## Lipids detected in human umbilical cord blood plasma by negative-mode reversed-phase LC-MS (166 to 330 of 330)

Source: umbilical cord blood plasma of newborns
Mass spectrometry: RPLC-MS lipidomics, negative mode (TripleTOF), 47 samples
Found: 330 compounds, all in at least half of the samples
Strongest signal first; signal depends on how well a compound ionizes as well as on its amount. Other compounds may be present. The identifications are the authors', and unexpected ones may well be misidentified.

166. FAHFA 32:1
167. SM 32:0
168. PC 33:1
169. FAHFA 34:1
170. LPC 14:0
171. FAHFA 36:2
172. PC 40:7
173. PE 40:8
174. PI 40:6
175. SM 40:3
176. PI 36:3
177. PG 36:2
178. PG 33:0
179. PS 36:1
180. FAHFA 36:0
181. LPC 20:2
182. PI 36:2
183. Cer 33:1;O2
184. SM 36:3
185. PC 34:4
186. PE 34:3
187. SM 43:1
188. Cer 42:0;O3
189. PC P-34:2
190. PC 39:4
191. PE 38:2
192. PC 30:1
193. FAHFA 40:7
194. LPC 17:1
195. Cer 42:1;O3
196. Cer 41:3;O2
197. FAHFA 44:11
198. PE P-39:4
199. PE P-38:2
200. LPC 15:0
201. PC 33:0
202. PC 42:10
203. LPC 22:4
204. PC 37:6
205. PC 37:2
206. PE 39:6
207. PC 31:0
208. PC P-38:6
209. LPC 18:3
210. SM 35:2
211. PS 38:4
212. SM 37:1
213. PI 34:1
214. PC 36:6
215. PE 32:0
216. FAHFA 34:5
217. PE P-36:5
218. FAHFA 40:6
219. Cer 36:2;O2
220. FAHFA 33:0
221. PE 38:7
222. PE P-32:0
223. SM 33:0
224. LPC 20:5
225. PS 34:0
226. PC 35:2
227. Cer 42:0;O2
228. Cer 38:2;O2
229. Cer 34:2;O2
230. PE 35:2
231. PC 35:3
232. PG 34:1
233. PI 34:2
234. Cer 40:0;O3
235. LPE 22:4
236. PC 35:1
237. PC P-40:6
238. SM 39:2
239. FAHFA 31:0
240. PC 33:2
241. PC 39:6
242. LPC 20:1
243. FAHFA 35:4
244. PI 36:1
245. SM 30:1
246. PE P-40:2
247. PE P-32:1
248. Cer 39:2;O2
249. Cer 32:1;O2
250. SM 44:2
251. FAHFA 34:4
252. PE P-37:5
253. PE 37:3
254. PI 38:6
255. SM 44:1
256. PC P-37:4
257. PE P-37:2
258. PE 35:0
259. PE 37:6
260. PE P-38:1
261. FAHFA 42:7
262. PE 35:1
263. FAHFA 36:4
264. PE 33:0
265. PC P-32:1
266. PE 38:1
267. PC 31:1
268. PE P-35:1
269. PA 34:1
270. PE P-36:6
271. PE P-37:6
272. PE 37:2
273. FAHFA 42:3
274. SM 33:2
275. LPE 24:0
276. LPC 20:0
277. SM 31:1
278. PE 42:10
279. PG 32:0
280. PA 34:2
281. LPC 24:0
282. PC 42:4
283. PE 33:1
284. PA 36:4
285. PE P-34:3
286. FAHFA 42:4
287. FAHFA 35:2
288. PE P-40:1
289. SM 34:3;O2
290. PE P-35:2
291. PE 35:4
292. LPC 22:0
293. PG 34:2
294. PC P-36:5
295. LPE 18:3
296. Cer 41:0;O3
297. Cer 42:3;O2
298. PC 42:1
299. PE P-34:4
300. Cer 38:0;O3
301. PE 40:2
302. PE 35:3
303. PA 38:6
304. PG 36:3
305. FAHFA 32:0
306. PC P-35:2
307. PE P-35:4
308. Cer 57:2;O2
309. PE 32:2
310. FAHFA 32:3
311. PC 32:3
312. SM 36:4;O2
313. PE 34:1
314. Cer 34:0;O3
315. Cer 49:1;O2
316. PE 30:0
317. SM 28:1
318. PE 34:4
319. PE 33:2
320. PG 32:1
321. PE 36:6
322. PC 34:5
323. SM 30:2;O2
324. PE P-32:2
325. PC 35:5
326. Cer 51:3;O2
327. PC 30:2
328. PA 36:5
329. PC 26:0
330. PC 33:3